# LOC100782933 Uncharacterized protein, Glycine max

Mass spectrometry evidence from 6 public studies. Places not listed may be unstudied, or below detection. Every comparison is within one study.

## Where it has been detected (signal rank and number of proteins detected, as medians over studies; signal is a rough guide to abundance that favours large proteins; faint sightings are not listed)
  root [no. 480 of 5500 (1 study)]
  radicle [no. 370 of 3100 (1 study)]
  seed [no. 840 of 3500 (1 study)]
  miso (microbial community with Glycine max) [no. 700 of 1200 (1 study)]
  alternative protein food [no. 1600 of 4300 (1 study)]
  leaf [no. 4700 of 7200 (1 study)]